Title: ATPAF1 (ATP synthase mitochondrial F1 complex assembly factor 1) in Chlorocebus sabaeus

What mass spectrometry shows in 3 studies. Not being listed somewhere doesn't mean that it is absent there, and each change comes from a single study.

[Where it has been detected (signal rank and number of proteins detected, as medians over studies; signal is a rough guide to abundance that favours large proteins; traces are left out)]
Vero E6 cells  rank 2400 of 5100 (2 studies, 2100 to 2800)
Vero E6 cells (Chlorocebus sabaeus with Severe acute respiratory syndrome coronavirus 2)  rank 2600 of 5200 (2 studies)
COS-7 cells  rank 3900 of 7900 (1 study)